Zcchc9 (Zinc finger CCHC domain-containing protein 9), Mus musculus

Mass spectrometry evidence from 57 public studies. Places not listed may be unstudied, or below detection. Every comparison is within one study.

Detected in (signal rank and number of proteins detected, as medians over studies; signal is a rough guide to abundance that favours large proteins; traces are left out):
MH22a cells: #2700 of 6300 (1 study)
BMA3.1A7 cells: #2600 of 5500 (1 study)
N9 microglia: #2800 of 6300 (1 study)
induced regulatory T cells: #2300 of 3800 (1 study)
colon epithelium (Mus musculus with Citrobacter rodentium): #3100 of 6300 (1 study)
ML-1 cells: #3400 of 7100 (1 study)
T cells: #3600 of 7400 (1 study)
E0771 cells: #3200 of 6000 (1 study)
Th2 cells: #3600 of 7200 (1 study)
lymph node T cells: #3600 of 7000 (1 study)
B cells: #3700 of 7500 (1 study)
immortalized bone marrow-derived macrophages: #3400 of 6300 (1 study)
NSC-34 cells: #3600 of 6300 (1 study)
pancreatic cancer cells: #3900 of 7100 (1 study)
embryonic fibroblasts: #4300 of 8200 (3 studies, 3700 to 5400)
primary myoblasts: #3700 of 6000 (1 study)
CD4+ T cells: #4100 of 7100 (1 study)
muscle stem cells: #4100 of 6900 (1 study)
embryonic stem cells: #4200 of 7000 (4 studies, 3300 to 4900)
CD8+ T cells: #4100 of 6800 (7 studies, 3000 to 4600)
BV-2 cells: #3900 of 6200 (3 studies, 3800 to 4600)
J774A.1 cells: #4000 of 5900 (1 study)
cytotoxic T cells: #4100 of 6000 (1 study)
Neuro-2a cells: #4700 of 7200 (2 studies, 4600 to 4900)
IMG microglial cells: #5000 of 7700 (2 studies)
somites: #4900 of 7500 (1 study)
blood progenitor cells: #5300 of 8300 (1 study)
posterior presomitic mesoderm: #5000 of 7400 (1 study)
B16-F10 cells: #5000 of 7400 (1 study)
activated B cells: #5200 of 7800 (2 studies, 4500 to 5900)
anterior presomitic mesoderm: #5200 of 7500 (1 study)
hepatoma cells: #5600 of 8600 (1 study)
Hepa 1-6 cells: #5400 of 7800 (1 study)

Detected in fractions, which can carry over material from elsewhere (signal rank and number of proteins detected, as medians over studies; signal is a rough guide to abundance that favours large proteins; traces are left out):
embryonic stem cells, chromatin: #1400 of 7900 (1 study)

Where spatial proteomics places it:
nucleus, non-chromatin: E14TG2a cells

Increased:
primary B cells from mouse lymph nodes; activated vs naive: 2.8-fold (n=3)
CD19+ B cells sorted from lymph nodes of adult C57BL/6 mice; LPS and IL-4 (24 h) vs naive: 1.8-fold (n=3)
B cells purified from lymph nodes of adult C57BL/6 mice; anti-CD40 + IL-4 (40 h) vs naive: 6.8-fold (n=3)
B cells purified from lymph nodes of adult C57BL/6 mice; anti-IgM (40 h) vs naive: 3-fold (n=3)
B cells purified from lymph nodes of adult C57BL/6 mice; anti-IgM + anti-CD40 (40 h) vs naive: 4.2-fold (n=3)
B cells purified from lymph nodes of adult C57BL/6 mice; anti-IgM + anti-CD40 + IL-4 (40 h) vs naive: 5.6-fold (n=3)
B cells purified from lymph nodes of adult C57BL/6 mice; anti-IgM + IL-4 (40 h) vs naive: 8.9-fold (n=3)
primary CD4+ T cells from mice transduced with an empty vector; CD3/CD28 activation for 24 h vs non-stimulated, empty vector: 1.7-fold (n=4)
primary CD4+ T cells from mice transduced with an empty vector; CD3/CD28 activation for 48 h vs non-stimulated, empty vector: 1.9-fold (n=4)
CD8+ T cells from wild-type mice; CD3/CD28 stimulation for 48 h vs not stimulated, Foxk1 knockout: 1.8-fold (n=4)
EpCAM+ colonic epithelial cells sorted from distal colon of C57BL/6 mice; wild-type C. rodentium-attached cells (6 dpi) vs uninfected: 1.3-fold (n=3)
mouse embryonic fibroblasts and early iPSC colonies during reprogramming with Yamanaka factors; day 3 vs day 0 of reprogramming, CYLD-deficient: 1.7-fold (n=3)
female 1.8 XX mouse embryonic stem cells; Klhl13 and Dusp9 heterozygous deletion vs XX wild type: 1.6-fold (n=6)
immortalized bone-marrow-derived macrophages from mice; Pam3CSK4 priming then transfected Kdo2-lipid A vs untreated: quantified only in Primed + Kdo2 (n=3)
intestinal epithelial cells isolated from the colon of mice; wild-type Citrobacter rodentium infection vs uninfected: 2.3-fold (n=2)

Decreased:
splenic follicular B cells from mice, sorted and activated in culture with anti-IgM and IL-4 for 24 h; Myc knockout vs control: 2-fold (n=3)
primary B cells from mouse lymph nodes, activated in culture; rapamycin vs no rapamycin, both with anti-IgM + anti-CD40 + IL-4: 3.1-fold (n=3)
EpCAM+ colonic epithelial cells sorted from distal colon of C57BL/6 mice; C. rodentium-attached vs non-attached cells, wild-type infection at 6 dpi: 2-fold (n=3)
EpCAM+ colonic epithelial cells sorted from distal colon of C57BL/6 mice; C. rodentium-attached vs non-attached cells, CRM12 infection at 6 dpi: 1.9-fold (n=3)
primary cortical neurons cultured from E16.5 C57BL/6 mouse embryos; NMDA-induced chemical LTD vs untreated: 1.6-fold (n=4)
mouse embryonic stem cell-derived gastruloids; 72 h vs 0 h: quantified only in 0 h (n=3)
mouse embryonic stem cell-derived gastruloids; 96 h vs 0 h: quantified only in 0 h (n=3)
quiescent primary lung fibroblasts from mice, grown to confluence in culture; 450 mOsm/l medium vs 350 mOsm/l control, both at 37 °C: 1.4-fold (n=2)
quiescent primary lung fibroblasts from mice, grown to confluence in culture; 32 °C vs 37 °C, both in 350 mOsm/l medium: 1.6-fold (n=2)
mouse MH22a hepatoma cells; tirapazamine-resistant subline (kept in 5 µM tirapazamine) vs parental line: 1.4-fold (n=3)

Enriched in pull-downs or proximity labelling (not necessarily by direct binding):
anti-HA pull-downs from mouse B3 pre-B cells; HA-IKZF1 wild-type pull-down vs control cells pull-down: quantified only in IKZF1 wild type (n=3)
affinity pull-downs from cultured mouse cells; FUS pull-down vs control pull-down: 9.8-fold (n=4)
anti-PROX1 and control IgG chromatin pull-downs from crosslinked nuclear extracts of liver of adult C57BL/6N mice; PROX1 pull-down vs control IgG: quantified only in PROX1 (n=4)

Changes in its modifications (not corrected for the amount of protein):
S53 phosphorylation (Q8R1J3): quiescent primary lung fibroblasts from mice, grown to confluence in culture; 450 mOsm/l medium vs 350 mOsm/l control, both at 37 °C: 1.6-fold lower (n=2)
S53 phosphorylation (Q8R1J3): quiescent primary lung fibroblasts from mice, grown to confluence in culture; 32 °C vs 37 °C, both in 350 mOsm/l medium: 1.4-fold lower (n=2)